Aedes aegypti 23687788 – Tr-type G domain-containing protein [J9HT92]

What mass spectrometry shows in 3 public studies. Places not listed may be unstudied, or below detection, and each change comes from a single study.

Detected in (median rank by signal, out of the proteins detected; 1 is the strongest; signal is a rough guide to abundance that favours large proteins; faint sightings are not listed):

Aag-2 cells  no. 260 of 1400 (1 study)
midgut  no. 420 of 2900 (1 study)
Aag-2 cells (Aedes aegypti with Chikungunya virus)  no. 280 of 1300 (1 study)
embryo (Aedes aegypti with Wolbachia pipientis)  no. 390 of 1000 (1 study)
testis (Aedes aegypti with Wolbachia pipientis)  no. 1000 of 2400 (1 study)